== Trypanosoma cruzi NADH-cytochrome b5 reductase (C4B63_9g494) ==

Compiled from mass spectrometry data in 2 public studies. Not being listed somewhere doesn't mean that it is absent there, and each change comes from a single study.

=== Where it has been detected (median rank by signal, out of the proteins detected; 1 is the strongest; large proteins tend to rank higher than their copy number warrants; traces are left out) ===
- cultured cells (Trypanosoma cruzi with Rattus norvegicus) [#290 of 3100 (1 study)]
- cultured cells [#330 of 3200 (1 study)]
- trypomastigotes [#450 of 2300 (1 study)]

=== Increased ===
- metacyclic trypomastigotes vs epimastigotes [Trypanosoma cruzi Sylvio X10 metacyclic trypomastigotes purified from culture vs Trypanosoma cruzi Sylvio X10 epimastigotes from axenic culture]: 2.7-fold (n=4)